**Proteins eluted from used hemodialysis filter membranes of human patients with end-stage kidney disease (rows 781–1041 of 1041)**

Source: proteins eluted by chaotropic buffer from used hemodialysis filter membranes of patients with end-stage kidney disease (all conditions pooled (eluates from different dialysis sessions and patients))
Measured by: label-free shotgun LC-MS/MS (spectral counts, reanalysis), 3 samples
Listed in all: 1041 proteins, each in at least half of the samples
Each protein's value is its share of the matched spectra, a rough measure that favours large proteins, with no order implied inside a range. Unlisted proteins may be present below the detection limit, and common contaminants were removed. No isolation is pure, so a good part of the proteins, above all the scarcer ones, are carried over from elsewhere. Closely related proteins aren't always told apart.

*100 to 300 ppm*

| Gene | Accession | Protein | Known location |
| --- | --- | --- | --- |
| ACAP1 | Q15027 | Arf-GAP with coiled-coil, ANK repeat and PH domain-containing protein 1 | recycling endosome membrane |
| ACAT2 | Q9BWD1 | Acetyl-CoA acetyltransferase, cytosolic | cytoplasm and cytosol |
| ACIN1 | Q9UKV3 | Apoptotic chromatin condensation inducer in the nucleus | nucleus and nucleoplasm |
| ADAMDEC1 | O15204 | ADAM DEC1 | secreted |
| ADAMTSL4 | Q6UY14 | ADAMTS-like protein 4 | secreted and extracellular space |
| ALDH9A1 | P49189 | 4-trimethylaminobutyraldehyde dehydrogenase | cytoplasm and cytosol |
| ALOX5AP | P20292 | Arachidonate 5-lipoxygenase-activating protein | nucleus and endoplasmic reticulum |
| AP1B1 | Q10567 | AP-1 complex subunit beta-1 | Golgi and cytoplasmic vesicle |
| APOA5 | Q6Q788 | Apolipoprotein A-V | secreted and early endosome |
| AQP1 | P29972 | Aquaporin-1 | cell membrane |
| ARCN1 | P48444 | Coatomer subunit delta | cytoplasm and Golgi |
| ARHGAP45 | Q92619 | Rho GTPase-activating protein 45 | cytoplasm and cell projection |
| ARHGAP6 | O43182 | Rho GTPase-activating protein 6 | cytoplasm |
| ARL6IP5 | O75915 | PRA1 family protein 3 | endoplasmic reticulum and cell membrane |
| ARL8A | Q96BM9 | ADP-ribosylation factor-like protein 8A | late endosome membrane and lysosome |
| ASAH1 | Q13510 | Acid ceramidase | lysosome and secreted |
| ATG3 | Q9NT62 | Ubiquitin-like-conjugating enzyme ATG3 | cytoplasm |
| ATL3 | Q6DD88 | Atlastin-3 | endoplasmic reticulum |
| ATP6V1B2 | P21281 | V-type proton ATPase subunit B, brain isoform | apical cell membrane and melanosome |
| BCAP31 | P51572 | B-cell receptor-associated protein 31 | endoplasmic reticulum |
| BOLA2 | Q9H3K6 | BolA-like protein 2 | cytoplasm and nucleus |
| BROX | Q5VW32 | BRO1 domain-containing protein BROX | nucleus |
| C1QBP | Q07021 | Complement component 1 Q subcomponent-binding protein, mitochondrial | mitochondrion and nucleus |
| CALCOCO1 | Q9P1Z2 | Calcium-binding and coiled-coil domain-containing protein 1 | cytoplasm and nucleus |
| CAPZA2 | P47755 | F-actin-capping protein subunit alpha-2 |  |
| CARHSP1 | Q9Y2V2 | Calcium-regulated heat-stable protein 1 | cytoplasm and p-body |
| CASP3 | P42574 | Caspase-3 | cytoplasm |
| CD2AP | Q9Y5K6 | CD2-associated protein | cytoplasm and cytoskeleton |
| CD44 | P16070 | CD44 antigen | cell membrane and cell projection |
| CD59 | P13987 | CD59 glycoprotein | cell membrane and secreted |
| CETP | P11597 | Cholesteryl ester transfer protein | secreted |
| CFHR3 | Q02985 | Complement factor H-related protein 3 | secreted |
| CHGA | P10645 | Chromogranin-A | secreted and cytoplasmic vesicle |
| CHGB | P05060 | Secretogranin-1 | secreted |
| CKAP5 | Q14008 | Cytoskeleton-associated protein 5 | cytoplasm and cytoskeleton |
| CMBL | Q96DG6 | Carboxymethylenebutenolidase homolog | cytoplasm and cytosol |
| COL18A1 | P39060 | Collagen alpha-1(XVIII) chain | secreted and extracellular space |
| COPB1 | P53618 | Coatomer subunit beta | cytoplasm and Golgi |
| COPS2 | P61201 | COP9 signalosome complex subunit 2 | cytoplasm and nucleus |
| COPS3 | Q9UNS2 | COP9 signalosome complex subunit 3 | cytoplasm and nucleus |
| CORO1B | Q9BR76 | Coronin-1B | cytoplasm and cytoskeleton |
| CPNE3 | O75131 | Copine-3 | nucleus and cytoplasm |
| CRK | P46108 | Adapter molecule crk | cytoplasm and cell membrane |
| CRP | P02741 | C-reactive protein | secreted |
| CST6 | Q15828 | Cystatin-M | secreted |
| CYB5A | P00167 | Cytochrome b5 | endoplasmic reticulum and microsome membrane |
| CYCS | P99999 | Cytochrome c | mitochondrion |
| DAAM1 | Q9Y4D1 | Disheveled-associated activator of morphogenesis 1 | cytoplasm and cytoskeleton |
| DIABLO | Q9NR28 | Diablo IAP-binding mitochondrial protein | mitochondrion and cytoplasm |
| DNAJB2 | P25686 | DnaJ homolog subfamily B member 2 | cytoplasm and nucleus |
| DSTN | P60981 | Destrin |  |
| DUSP3 | P51452 | Dual specificity protein phosphatase 3 | nucleus and cytoplasm |
| ECM1 | Q16610 | Extracellular matrix protein 1 | secreted and extracellular space |
| EIF2S3 | P41091 | Eukaryotic translation initiation factor 2 subunit 3 | cytoplasm and cytosol |
| EIF3B | P55884 | Eukaryotic translation initiation factor 3 subunit B | cytoplasm and stress granule |
| EIF4G1 | Q04637 | Eukaryotic translation initiation factor 4 gamma 1 | cytoplasm and nucleus |
| EIF5 | P55010 | Eukaryotic translation initiation factor 5 | cytoplasm |
| EIF6 | P56537 | Eukaryotic translation initiation factor 6 | cytoplasm and nucleus |
| ELANE | P08246 | Neutrophil elastase | cytoplasmic vesicle and phagosome |
| EPHA2 | P29317 | Ephrin type-A receptor 2 | cell membrane and cell projection |
| EPS15 | P42566 | Epidermal growth factor receptor substrate 15 | cytoplasm and cell membrane |
| ERP29 | P30040 | Endoplasmic reticulum resident protein 29 | endoplasmic reticulum and melanosome |
| ESAM | Q96AP7 | Endothelial cell-selective adhesion molecule | cell junction and adherens junction |
| FABP5 | Q01469 | Fatty acid-binding protein 5 | cytoplasm and nucleus |
| FAH | P16930 | Fumarylacetoacetase |  |
| FAM114A2 | Q9NRY5 | Protein FAM114A2 |  |
| FSCN1 | Q16658 | Fascin | cytoplasm and cytosol |
| GARS1 | P41250 | Glycine--tRNA ligase | cytoplasm and cell projection |
| GCG | P01275 | Pro-glucagon | secreted |
| GIP | P09681 | Gastric inhibitory polypeptide | secreted |
| GLIPR2 | Q9H4G4 | Golgi-associated plant pathogenesis-related protein 1 | Golgi |
| GLOD4 | Q9HC38 | Glyoxalase domain-containing protein 4 | mitochondrion |
| GMPR | P36959 | GMP reductase 1 |  |
| GNAZ | P19086 | Guanine nucleotide-binding protein G(z) subunit alpha | membrane |
| GSPT1 | P15170 | Eukaryotic peptide chain release factor GTP-binding subunit ERF3A |  |
| GUCA2A | Q02747 | Guanylin | secreted |
| GYPC | P04921 | Glycophorin-C | cell membrane |
| H2AC1 | Q96QV6 | Histone H2A type 1-A | nucleus and chromosome |
| HBM | Q6B0K9 | Hemoglobin subunit mu |  |
| HDHD2 | Q9H0R4 | Haloacid dehalogenase-like hydrolase domain-containing protein 2 |  |
| HEBP2 | Q9Y5Z4 | Heme-binding protein 2 | cytoplasm and mitochondrion |
| HINT1 | P49773 | Adenosine 5'-monophosphoramidase HINT1 | cytoplasm and nucleus |
| HMGB1 | P09429 | High mobility group protein B1 | nucleus and chromosome |
| HPCAL1 | P37235 | Hippocalcin-like protein 1 | membrane |
| HRAS | P01112 | GTPase HRas | cell membrane and Golgi |
| HSPB6 | O14558 | Heat shock protein beta-6 | cytoplasm and nucleus |
| ICAM2 | P13598 | Intercellular adhesion molecule 2 | membrane and cell projection |
| IDE | P14735 | Insulin-degrading enzyme | cytoplasm and cytosol |
| IGHV1-18 | A0A0C4DH31 | Immunoglobulin heavy variable 1-18 | secreted and cell membrane |
| IGHV1-8 | P0DP01 | Immunoglobulin heavy variable 1-8 | secreted and cell membrane |
| IGHV3-74 | A0A0B4J1X5 | Immunoglobulin heavy variable 3-74 | secreted and cell membrane |
| IGHV5-10-1 | A0A0J9YXX1 | Immunoglobulin heavy variable 5-10-1 | secreted and cell membrane |
| IGKV1-27 | A0A075B6S5 | Immunoglobulin kappa variable 1-27 | secreted and cell membrane |
| IGKV2D-24 | A0A075B6R9 | Probable non-functional immunoglobulin kappa variable 2D-24 | secreted and cell membrane |
| IGKV3-7 | A0A075B6H7 | Probable non-functional immunoglobulin kappa variable 3-7 | secreted and cell membrane |
| IMPA1 | P29218 | Inositol monophosphatase 1 | cytoplasm |
| IPO7 | O95373 | Importin-7 | cytoplasm and nucleus |
| IPO9 | Q96P70 | Importin-9 | cytoplasm and nucleus |
| ISOC1 | Q96CN7 | Isochorismatase domain-containing protein 1 |  |
| KALRN | O60229 | Kalirin | cytoplasm and cytoskeleton |
| KIF2A | O00139 | Kinesin-like protein KIF2A | cytoplasm and cytoskeleton |
| KIF5B | P33176 | Kinesin-1 heavy chain | cytoplasm and cytoskeleton |
| LAMP2 | P13473 | Lysosome-associated membrane glycoprotein 2 | lysosome and endosome membrane |
| LHPP | Q9H008 | Phospholysine phosphohistidine inorganic pyrophosphate phosphatase | cytoplasm and nucleus |
| LZIC | Q8WZA0 | Protein LZIC |  |
| MAOB | P27338 | Amine oxidase [flavin-containing] B | mitochondrion |
| MAP2K2 | P36507 | Dual specificity mitogen-activated protein kinase kinase 2 | cytoplasm and membrane |
| MB | P02144 | Myoglobin | cytoplasm and sarcoplasm |
| MLN | P12872 | Promotilin | secreted |
| MPIG6B | O95866 | Megakaryocyte and platelet inhibitory receptor G6b | endoplasmic reticulum and Golgi |
| MPST | P25325 | 3-mercaptopyruvate sulfurtransferase | cytoplasm and mitochondrion |
| MTAP | Q13126 | S-methyl-5'-thioadenosine phosphorylase | cytoplasm and nucleus |
| MYH4 | Q9Y623 | Myosin-4 | cytoplasm and myofibril |
| NAGK | Q9UJ70 | N-acetyl-D-glucosamine kinase |  |
| NECAP2 | Q9NVZ3 | Adaptin ear-binding coat-associated protein 2 | cytoplasmic vesicle and clathrin-coated vesicle membrane |
| NHLRC2 | Q8NBF2 | NHL repeat-containing protein 2 | cytoplasm and cytosol |
| NNT | Q13423 | NAD(P) transhydrogenase, mitochondrial | mitochondrion |
| NRGN | Q92686 | Neurogranin |  |
| NUCB1 | Q02818 | Nucleobindin-1 | Golgi and cytoplasm |
| NUDCD2 | Q8WVJ2 | NudC domain-containing protein 2 | chromosome and centromere |
| OSTF1 | Q92882 | Osteoclast-stimulating factor 1 | cytoplasm |
| OXSR1 | O95747 | Serine/threonine-protein kinase OSR1 | cytoplasm |
| PDCD10 | Q9BUL8 | Programmed cell death protein 10 | cytoplasm and Golgi |
| PEA15 | Q15121 | Astrocytic phosphoprotein PEA-15 | cytoplasm |
| PFDN2 | Q9UHV9 | Prefoldin subunit 2 | nucleus and cytoplasm |
| PGLYRP1 | O75594 | Peptidoglycan recognition protein 1 | secreted and cytoplasmic granule |
| PGM1 | P36871 | Phosphoglucomutase-1 | cytoplasm |
| PHPT1 | Q9NRX4 | 14 kDa phosphohistidine phosphatase | cytoplasm |
| PITPNB | P48739 | Phosphatidylinositol transfer protein beta isoform | Golgi and endoplasmic reticulum |
| PLIN3 | O60664 | Perilipin-3 | lipid droplet and endosome membrane |
| PLTP | P55058 | Phospholipid transfer protein | secreted and nucleus |
| POSTN | Q15063 | Periostin | Golgi and secreted |
| PPCS | Q9HAB8 | Phosphopantothenate--cysteine ligase |  |
| PPP3R1 | P63098 | Calcineurin subunit B type 1 | cytoplasm and cytosol |
| PREP | P48147 | Prolyl endopeptidase | cytoplasm |
| PRG2 | P13727 | Bone marrow proteoglycan | secreted and cytoplasmic vesicle |
| PRKAR2B | P31323 | cAMP-dependent protein kinase type II-beta regulatory subunit | cytoplasm and cell membrane |
| PRPSAP1 | Q14558 | Phosphoribosyl pyrophosphate synthase-associated protein 1 |  |
| PRSS23 | O95084 | Serine protease 23 | secreted |
| PSMB3 | P49720 | Proteasome subunit beta type-3 | cytoplasm and nucleus |
| PSMB4 | P28070 | Proteasome subunit beta type-4 | cytoplasm and nucleus |
| PSMC2 | P35998 | 26S proteasome regulatory subunit 7 | cytoplasm |
| PSMD12 | O00232 | 26S proteasome non-ATPase regulatory subunit 12 |  |
| PSMD14 | O00487 | 26S proteasome non-ATPase regulatory subunit 14 |  |
| PSMD7 | P51665 | 26S proteasome non-ATPase regulatory subunit 7 |  |
| PSMD8 | P48556 | 26S proteasome non-ATPase regulatory subunit 8 |  |
| PSTPIP2 | Q9H939 | Proline-serine-threonine phosphatase-interacting protein 2 | cytoplasm and membrane |
| PTGES3 | Q15185 | Prostaglandin E synthase 3 | cytoplasm |
| PYCARD | Q9ULZ3 | Apoptosis-associated speck-like protein containing a CARD | cytoplasm and inflammasome |
| RAB21 | Q9UL25 | Ras-related protein Rab-21 | endoplasmic reticulum and Golgi |
| RAB32 | Q13637 | Ras-related protein Rab-32 | mitochondrion and cytoplasmic vesicle |
| RAC1 | P63000 | Ras-related C3 botulinum toxin substrate 1 | cell membrane and melanosome |
| RASGRP2 | Q7LDG7 | RAS guanyl-releasing protein 2 | cytoplasm and cytosol |
| REEP5 | Q00765 | Receptor expression-enhancing protein 5 | endoplasmic reticulum and sarcoplasmic reticulum membrane |
| RNASE1 | P07998 | Ribonuclease pancreatic | secreted |
| RUFY1 | Q96T51 | RUN and FYVE domain-containing protein 1 | early endosome membrane |
| SACM1L | Q9NTJ5 | Phosphatidylinositol-3-phosphatase SAC1 | endoplasmic reticulum and Golgi |
| SAR1A | Q9NR31 | Small COPII coat GTPase SAR1A | endoplasmic reticulum and Golgi |
| SARS1 | P49591 | Serine--tRNA ligase, cytoplasmic | cytoplasm and nucleus |
| SCRG1 | O75711 | Scrapie-responsive protein 1 | secreted |
| SEC22B | O75396 | Vesicle-trafficking protein SEC22b | endoplasmic reticulum and Golgi |
| SERPINE2 | P07093 | Glia-derived nexin | secreted and extracellular space |
| SLC14A1 | Q13336 | Urea transporter 1 | cell membrane and basolateral cell membrane |
| SLC25A24 | Q6NUK1 | Mitochondrial adenyl nucleotide antiporter SLC25A24 | mitochondrion |
| SLC44A1 | Q8WWI5 | Choline transporter-like protein 1 | cell membrane and mitochondrion |
| SLC44A2 | Q8IWA5 | Choline transporter-like protein 2 | cell membrane and mitochondrion |
| SLMAP | Q14BN4 | Sarcolemmal membrane-associated protein | cell membrane and sarcolemma |
| ST13P4 | Q8IZP2 | Putative protein FAM10A4 | cytoplasm |
| STK10 | O94804 | Serine/threonine-protein kinase 10 | cell membrane |
| STK4 | Q13043 | Serine/threonine-protein kinase 4 | cytoplasm and nucleus |
| STX7 | O15400 | Syntaxin-7 | early endosome membrane |
| SUGT1 | Q9Y2Z0 | Protein SGT1 homolog | cytoplasm and nucleus |
| SUN2 | Q9UH99 | SUN domain-containing protein 2 | nucleus and endosome membrane |
| TANGO2 | Q6ICL3 | Transport and Golgi organization protein 2 homolog | cytoplasm and mitochondrion |
| TARS1 | P26639 | Threonine--tRNA ligase 1, cytoplasmic | cytoplasm |
| TFRC | P02786 | Transferrin receptor protein 1 | cell membrane and melanosome |
| TGFB1I1 | O43294 | Transforming growth factor beta-1-induced transcript 1 protein | cell junction and focal adhesion |
| TMEM40 | Q8WWA1 | Transmembrane protein 40 | membrane |
| TMPO | P42166 | Lamina-associated polypeptide 2, isoform alpha | nucleus and chromosome |
| TSG101 | Q99816 | Tumor susceptibility gene 101 protein | cytoplasm and early endosome membrane |
| TUFM | P49411 | Elongation factor Tu, mitochondrial | mitochondrion |
| TXNDC17 | Q9BRA2 | Thioredoxin domain-containing protein 17 | cytoplasm |
| TYMP | P19971 | Thymidine phosphorylase |  |
| UBA5 | Q9GZZ9 | Ubiquitin-like modifier-activating enzyme 5 | cytoplasm and nucleus |
| UBA7 | P41226 | Ubiquitin-like modifier-activating enzyme 7 | cytoplasm and nucleus |
| UBE2V1 | Q13404 | Ubiquitin-conjugating enzyme E2 variant 1 | nucleus |
| UBR4 | Q5T4S7 | E3 ubiquitin-protein ligase UBR4 | cytoplasm and cytoskeleton |
| UGGT1 | Q9NYU2 | UDP-glucose:glycoprotein glucosyltransferase 1 | endoplasmic reticulum |
| VAMP7 | P51809 | Vesicle-associated membrane protein 7 | cytoplasmic vesicle and secretory vesicle membrane |
| WDR77 | Q9BQA1 | Methylosome protein WDR77 | nucleus and cytoplasm |
| XPO1 | O14980 | Exportin-1 | cytoplasm and nucleus |
| XPO7 | Q9UIA9 | Exportin-7 | cytoplasm and nucleus |

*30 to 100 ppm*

| Gene name | Protein id | Protein | Known location |
| --- | --- | --- | --- |
| ACOT7 | O00154 | Cytosolic acyl coenzyme A thioester hydrolase | cytoplasm and cytosol |
| ANXA4 | P09525 | Annexin A4 | zymogen granule membrane |
| ARF4 | P18085 | ADP-ribosylation factor 4 | Golgi and membrane |
| ASAP1 | Q9ULH1 | Arf-GAP with SH3 domain, ANK repeat and PH domain-containing protein 1 | cytoplasm and membrane |
| BAX | Q07812 | Apoptosis regulator BAX | mitochondrion and cytoplasm |
| BID | P55957 | BH3-interacting domain death agonist | cytoplasm and mitochondrion |
| C1QA | P02745 | Complement C1q subcomponent subunit A | secreted and cell surface |
| C9orf40 | Q8IXQ3 | Uncharacterized protein C9orf40 |  |
| CACYBP | Q9HB71 | Calcyclin-binding protein | nucleus and cytoplasm |
| CAMK1 | Q14012 | Calcium/calmodulin-dependent protein kinase type 1 | cytoplasm and nucleus |
| CLEC1B | Q9P126 | C-type lectin domain family 1 member B | membrane |
| CMTM6 | Q9NX76 | CKLF-like MARVEL transmembrane domain-containing protein 6 | cell membrane and early endosome membrane |
| CNDP2 | Q96KP4 | Cytosolic non-specific dipeptidase | cytoplasm |
| CNP | P09543 | 2',3'-cyclic-nucleotide 3'-phosphodiesterase | membrane and melanosome |
| CNST | Q6PJW8 | Consortin | cell membrane and Golgi |
| COPA | P53621 | Coatomer subunit alpha | cytoplasm and Golgi |
| CORO7 | P57737 | Coronin-7 | Golgi and cytoplasmic vesicle |
| CYB5B | O43169 | Cytochrome b5 type B | mitochondrion |
| DDT | P30046 | D-dopachrome decarboxylase | cytoplasm |
| DERA | Q9Y315 | Deoxyribose-phosphate aldolase | cytoplasm and cytoplasmic granule |
| DNAJB9 | Q9UBS3 | DnaJ homolog subfamily B member 9 | endoplasmic reticulum |
| DTD1 | Q8TEA8 | D-aminoacyl-tRNA deacylase 1 | nucleus and cytoplasm |
| ELOB | Q15370 | Elongin-B | nucleus |
| ETFA | P13804 | Electron transfer flavoprotein subunit alpha, mitochondrial | mitochondrion |
| FCN1 | O00602 | Ficolin-1 | secreted and cell membrane |
| FIS1 | Q9Y3D6 | Mitochondrial fission 1 protein | mitochondrion and peroxisome |
| GPS1 | Q13098 | COP9 signalosome complex subunit 1 | cytoplasm and nucleus |
| GRAP2 | O75791 | GRB2-related adapter protein 2 | nucleus and cytoplasm |
| HMCN2 | Q8NDA2 | Hemicentin-2 | secreted and extracellular space |
| HNRNPD | Q14103 | Heterogeneous nuclear ribonucleoprotein D0 | nucleus and cytoplasm |
| HPSE | Q9Y251 | Heparanase | lysosome and secreted |
| ICAM3 | P32942 | Intercellular adhesion molecule 3 | membrane |
| IGFBP6 | P24592 | Insulin-like growth factor-binding protein 6 | secreted |
| IGHV2-70D | A0A0C4DH43 | Immunoglobulin heavy variable 2-70D | secreted and cell membrane |
| IGHV3-43D | P0DP04 | Immunoglobulin heavy variable 3-43D | secreted and cell membrane |
| IGHV3-49 | A0A0A0MS15 | Immunoglobulin heavy variable 3-49 | secreted and cell membrane |
| IPO5 | O00410 | Importin-5 | cytoplasm and nucleus |
| LANCL2 | Q9NS86 | LanC-like protein 2 | nucleus and cytoplasm |
| LSR | Q86X29 | Lipolysis-stimulated lipoprotein receptor | cell membrane and cell junction |
| LTBP2 | Q14767 | Latent-transforming growth factor beta-binding protein 2 | secreted and extracellular space |
| NIF3L1 | Q9GZT8 | NIF3-like protein 1 | cytoplasm and nucleus |
| PCBP2 | Q15366 | Poly(rC)-binding protein 2 | nucleus and cytoplasm |
| PGM2L1 | Q6PCE3 | Glucose 1,6-bisphosphate synthase | cytoplasm and cytosol |
| PLBD1 | Q6P4A8 | Phospholipase B-like 1 | lysosome |
| PLEKHO2 | Q8TD55 | Pleckstrin homology domain-containing family O member 2 |  |
| PSAP | P07602 | Prosaposin | lysosome and secreted |
| RAB2A | P61019 | Ras-related protein Rab-2A | endoplasmic reticulum and melanosome |
| RAB37 | Q96AX2 | Ras-related protein Rab-37 | cytoplasmic vesicle and cell projection |
| RAB6A | P20340 | Ras-related protein Rab-6A | Golgi and cytoplasmic vesicle |
| RNASE3 | P12724 | Eosinophil cationic protein | secreted |
| SEC14L4 | Q9UDX3 | SEC14-like protein 4 |  |
| SEPTIN9 | Q9UHD8 | Septin-9 | cytoplasm and cytoskeleton |
| SH3GL1 | Q99961 | Endophilin-A2 | cytoplasm and early endosome membrane |
| SH3GLB1 | Q9Y371 | Endophilin-B1 | cytoplasm and Golgi |
| SOD3 | P08294 | Extracellular superoxide dismutase [Cu-Zn] | secreted and extracellular space |
| STAT3 | P40763 | Signal transducer and activator of transcription 3 | cytoplasm and nucleus |
| STK26 | Q9P289 | Serine/threonine-protein kinase 26 | cytoplasm and Golgi |
| SYNCRIP | O60506 | Heterogeneous nuclear ribonucleoprotein Q | cytoplasm and microsome |
| TAOK1 | Q7L7X3 | Serine/threonine-protein kinase TAO1 | cytoplasm |
| TNXB | P22105 | Tenascin-X | secreted and extracellular space |
| TXNDC5 | Q8NBS9 | Thioredoxin domain-containing protein 5 | endoplasmic reticulum |
| VPS26B | Q4G0F5 | Vacuolar protein sorting-associated protein 26B | cytoplasm and membrane |
| VPS4B | O75351 | Vacuolar protein sorting-associated protein 4B | late endosome membrane |
| VSIG4 | Q9Y279 | V-set and immunoglobulin domain-containing protein 4 | membrane |
| VTA1 | Q9NP79 | Vacuolar protein sorting-associated protein VTA1 homolog | cytoplasm and endosome membrane |
| WIPF1 | O43516 | WAS/WASL-interacting protein family member 1 | cytoplasmic vesicle and cytoplasm |
| WSCD1 | Q658N2 | Sialate:O-sulfotransferase 1 | Golgi |
| XPNPEP1 | Q9NQW7 | Xaa-Pro aminopeptidase 1 | cytoplasm and cytosol |
| ZNF185 | O15231 | Zinc finger protein 185 | cytoplasm and cytoskeleton |